U3 small nucleolar ribonucleoprotein protein MPP10 (MPHOSPH10) in Gallus gallus

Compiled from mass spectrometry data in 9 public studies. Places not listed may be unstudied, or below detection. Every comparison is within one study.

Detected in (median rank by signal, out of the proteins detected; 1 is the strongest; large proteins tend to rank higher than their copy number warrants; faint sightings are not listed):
DT40 cells; #1500 of 5100 (2 studies, 1400 to 1700)
bursa of Fabricius (Gallus gallus with Reticuloendotheliosis virus); #1700 of 5600 (1 study)
midbrain; #2800 of 5800 (1 study)
chondrogenic micromass culture; #3100 of 5900 (1 study)

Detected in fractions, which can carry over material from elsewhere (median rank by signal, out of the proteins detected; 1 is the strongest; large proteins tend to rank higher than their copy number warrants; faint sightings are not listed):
cultured cells, chromosome scaffold; #18 of 200 (2 studies, 8 to 28)
DT40 cells, chromatin; #740 of 4200 (1 study)

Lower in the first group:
day 6 vs day 1 of chondrogenic culture, in chondrogenic micromass cultures from chicken embryonic limb bud chondroprogenitor cells: 2.2-fold (n=3)

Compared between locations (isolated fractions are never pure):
migrasomes (collagen) vs cell body, in Gallus gallus embryo cells: 2.3-fold lower (n=3)
migrasomes (trypsin) vs cell body, in Gallus gallus embryo cells: 2.2-fold lower (n=2)

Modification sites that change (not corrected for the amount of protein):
S158+S162 phosphorylation (F1NC78): 4 h incubation at 37.8 °C vs diapause, in chicken embryos (blastoderm): 1.4-fold higher (n=3)